== Apolipoprotein A-IV (APOA4) in Homo sapiens (entries 1 to 179 of 358) ==

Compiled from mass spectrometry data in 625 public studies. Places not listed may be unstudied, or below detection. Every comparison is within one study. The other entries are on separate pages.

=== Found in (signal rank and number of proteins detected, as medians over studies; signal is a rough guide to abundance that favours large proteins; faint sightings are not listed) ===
intestine — #25 of 2200 (1 study)
vitreous humor — #16 of 600 (4 studies, 6 to 86)
jejunal mucosa — #63 of 6400 (1 study)
jejunal enterocytes — #62 of 6200 (1 study)
mural thrombus — #36 of 1700 (1 study)
carotid atherosclerotic plaque — #54 of 3000 (2 studies, 43 to 64)
ileum — #65 of 3500 (1 study)
naive T cells — #83 of 5400 (1 study)
synovial membrane — #96 of 7000 (1 study)
aortic valve — #72 of 3800 (1 study)
amniotic fluid — #57 of 1700 (2 studies, 51 to 63)
lymph node perfusate — #56 of 1500 (1 study)
intervertebral disc — #55 of 1400 (1 study)
sonicate fluid — #64 of 1900 (2 studies, 51 to 77)
aqueous humor — #40 of 740 (6 studies, 24 to 52)
cerebrospinal fluid — #42 of 680 (34 studies, middle half 33 to 64)
cord blood plasma — #21 of 150 (1 study)
platelet-rich fibrin — #24 of 180 (1 study)
follicular fluid — #44 of 590 (2 studies, 23 to 65)
mitral valve — #81 of 1900 (2 studies, 54 to 110)
left atrium — #140 of 5300 (1 study)
exhaled breath condensate — #32 of 270 (1 study)
synovial fluid — #36 of 310 (3 studies, 29 to 160)
kidney perfusate — #37 of 310 (1 study)
articular cartilage — #130 of 3800 (2 studies, 84 to 180)
muscle-tendon tissue — #120 of 3000 (1 study)
right atrium — #160 of 5200 (2 studies)
small intestine epithelium — #67 of 890 (1 study)
blood plasma — #40 of 310 (81 studies, middle half 27 to 60)
glomeruli — #140 of 3800 (2 studies, 110 to 170)
visceral adipose tissue — #110 of 2300 (3 studies, 76 to 190)
blood serum — #42 of 310 (37 studies, middle half 30 to 54)
drain fluid — #92 of 1500 (1 study)
exhaled breath condensate (Homo sapiens with Mycobacterium tuberculosis) — #38 of 240 (1 study)
dental pulp — #72 of 870 (1 study)
blood — #76 of 950 (3 studies, 35 to 760)
gingival crevicular fluid (Homo sapiens with microbial community) — #130 of 2500 (1 study)
subcutaneous adipose tissue — #150 of 3100 (4 studies, 87 to 310)
bronchoalveolar lavage fluid (Homo sapiens with Severe acute respiratory syndrome coronavirus 2) — #74 of 720 (1 study)
surgical drain fluid — #110 of 1700 (1 study)
seminal vesicle — #130 of 1800 (1 study)
infrarenal aorta — #140 of 2300 (1 study)
kidney tubules — #210 of 5000 (1 study)
uterine fluid — #160 of 2400 (1 study)
carotid artery — #110 of 1200 (2 studies, 100 to 120)
coronary artery — #98 of 880 (1 study)
anus — #170 of 2600 (1 study)
breast — #160 of 2300 (6 studies, 93 to 530)
sural nerve — #110 of 920 (1 study)
duodenum — #140 of 1300 (2 studies, 77 to 200)
pancreatic tumor stroma — #170 of 1900 (1 study)
skull bone marrow — #260 of 4300 (1 study)
skeletal muscle interstitial fluid — #77 of 380 (1 study)
glioblastoma — #190 of 2300 (3 studies, 170 to 490)
nasal secretions — #150 of 1400 (1 study)
glioblastoma tumor — #230 of 3100 (1 study)
wound fluid — #120 of 750 (1 study)
intervertebral disc (Homo sapiens with Mycobacterium tuberculosis) — #160 of 1400 (1 study)
glomerulus — #180 of 1600 (6 studies, 100 to 360)
pleura — #330 of 5500 (1 study)
left atrial appendage — #210 of 2200 (1 study)
pancreatic tumor — #320 of 5100 (4 studies, 180 to 710)
blood plasma (Homo sapiens with Severe acute respiratory syndrome coronavirus 2) — #77 of 290 (1 study)
ovary — #220 of 2300 (1 study)
meninges — #260 of 3100 (1 study)
urinary bladder — #260 of 3100 (2 studies, 73 to 460)
ileal surface epithelium — #160 of 1100 (1 study)
lung — #270 of 3200 (10 studies, middle half 180 to 460)
thrombus — #230 of 2300 (1 study)
seroma fluid — #70 of 210 (1 study)
tubulointerstitium — #180 of 1300 (1 study)
kidney stone — #100 of 400 (1 study)
mammary gland — #160 of 950 (1 study)
breast milk — #120 of 460 (1 study)
pancreatic stroma — #240 of 2000 (1 study)
nasal mucosa — #350 of 4000 (1 study)
skin — #250 of 2000 (15 studies, middle half 180 to 380)
bronchoalveolar lavage fluid — #240 of 1800 (5 studies, 78 to 920)
type 2 skeletal muscle fibers — #250 of 1900 (1 study)
type 1 skeletal muscle fibers — #250 of 1900 (1 study)
liver metastasis — #490 of 7000 (1 study)
lymph node — #260 of 2000 (1 study)
terminal ileum — #240 of 1500 (1 study)
kidney tubulointerstitium — #510 of 6800 (1 study)
appendix — #290 of 2000 (1 study)
pancreatic neuroendocrine neoplasm — #550 of 7000 (1 study)
paraganglioma — #390 of 3500 (1 study)
melanoma tumor — #350 of 2700 (1 study)
lung tumor — #510 of 5700 (4 studies, 350 to 770)
colon submucosa/wall — #380 of 3000 (1 study)
dermis — #290 of 1800 (2 studies, 210 to 380)
tumor interstitial fluid — #260 of 1400 (2 studies, 160 to 370)
skull — #460 of 4200 (2 studies, 360 to 560)
thyroid — #310 of 1900 (3 studies, 190 to 390)
inner foreskin — #170 of 580 (1 study)
peritoneum — #130 of 320 (1 study)
tear fluid — #350 of 2400 (7 studies, 140 to 880)
gingival crevicular fluid — #220 of 880 (1 study)
outer foreskin — #180 of 600 (1 study)
dentin — #81 of 120 (1 study)
head and neck squamous cell carcinoma tumor — #720 of 9200 (1 study)
bile — #350 of 2000 (2 studies, 240 to 460)
kidney — #430 of 3000 (9 studies, middle half 290 to 750)
ovarian carcinoma — #540 of 4400 (1 study)
thyroid gland — #520 of 4000 (3 studies, 310 to 550)
melanoma — #650 of 6100 (2 studies, 540 to 760)
gastric tumor stroma — #330 of 1500 (1 study)
adrenal gland — #670 of 6300 (3 studies, 240 to 980)
urine — #240 of 810 (14 studies, middle half 180 to 280)
bile duct — #440 of 2800 (2 studies, 260 to 630)
chorionic villus — #220 of 680 (1 study)
prostate — #440 of 2500 (4 studies, 300 to 1000)
palmar fascia — #110 of 160 (1 study)
breast tumor — #500 of 3100 (8 studies, middle half 250 to 930)
metastatic pancreatic ductal adenocarcinoma tumor — #760 of 7000 (1 study)
medulloblastoma — #840 of 7700 (2 studies, 630 to 1000)
trigeminal ganglion — #470 of 2300 (1 study)
thoracic aorta — #840 of 6800 (1 study)
tonsil — #620 of 3600 (2 studies, 63 to 1200)
peripheral nerve — #220 of 450 (1 study)
liver spheroids — #630 of 3600 (2 studies, 570 to 700)
femoral artery — #640 of 3600 (1 study)
peripheral blood mononuclear cells — #870 of 6500 (2 studies, 580 to 1200)
esophagus — #640 of 3400 (5 studies, 600 to 970)
decidua — #480 of 1900 (1 study)
colon — #740 of 4400 (7 studies, 330 to 1400)
myocardium — #600 of 2800 (1 study)
pelvis bone marrow — #830 of 5500 (1 study)
pancreatic tumor epithelium — #650 of 3200 (1 study)
feces — #290 of 610 (1 study)
dermal interstitial fluid — #420 of 1300 (1 study)
medulloblastoma tumor — #1100 of 8300 (1 study)
colon mucosa — #720 of 3700 (4 studies, 270 to 960)
craniopharyngioma — #730 of 3600 (1 study)
heart — #640 of 2800 (5 studies, 12 to 1800)
soleus muscle — #860 of 4700 (2 studies, 770 to 950)
arterial media — #330 of 670 (1 study)
olfactory mucosa — #750 of 3300 (1 study)
left ventricle myocardium — #560 of 1800 (2 studies, 460 to 670)
spleen — #770 of 3200 (1 study)
tumor — #1100 of 6200 (1 study)
saliva — #380 of 790 (3 studies, 320 to 580)
blood platelets — #840 of 3700 (2 studies, 470 to 1200)
ovarian tumor — #1200 of 7300 (3 studies, 470 to 1400)
colorectal adenoma — #1000 of 5200 (2 studies, 670 to 1400)
kidney cortex — #990 of 4600 (2 studies, 980 to 1000)
interventricular septum — #1100 of 5400 (1 study)
red blood cells — #460 of 930 (1 study)
occipital artery — #980 of 4200 (1 study)
gastric tumor tissue — #590 of 1500 (1 study)
cerebral thrombus — #360 of 530 (1 study)
pancreas — #1000 of 4500 (5 studies, 890 to 3300)
fibroblastic foci — #700 of 2000 (2 studies, 620 to 770)
sputum — #580 of 1400 (4 studies, 120 to 1100)
oral squamous cell carcinoma — #1100 of 4600 (1 study)
gingiva — #610 of 1400 (1 study)
placental villi (Homo sapiens with Zika virus) — #940 of 3200 (1 study)
left ventricle — #1200 of 5000 (5 studies, 290 to 1600)
skeletal muscle fibers — #770 of 2200 (7 studies, 190 to 1100)
colorectal tumor — #1100 of 4000 (5 studies, 980 to 1800)
tear fluid and conjunctival cells — #570 of 1100 (1 study)
gastric tumor tissue immune cells — #700 of 1600 (1 study)
skeletal muscle — #840 of 2300 (14 studies, middle half 630 to 950)
placental villi — #1000 of 3200 (1 study)
vertebra bone marrow — #1300 of 5400 (1 study)
adrenal medulla — #880 of 2400 (1 study)
uterosacral ligament — #530 of 870 (1 study)
seminal plasma — #520 of 780 (1 study)
mature scar — #700 of 1400 (1 study)
vertebra — #1400 of 5700 (1 study)
leukocytes — #560 of 880 (1 study)
liver — #1300 of 4800 (16 studies, middle half 880 to 1600)
perirhinal cortex — #1400 of 4900 (1 study)
temporal artery — #1300 of 4200 (1 study)
Burkitt lymphoma tumor — #1400 of 4900 (1 study)
exocrine pancreas parenchyma — #1000 of 2500 (1 study)
right atrial appendage — #1300 of 3900 (1 study)
anterior lens capsule — #1500 of 5500 (1 study)
endometrium — #1300 of 4000 (1 study)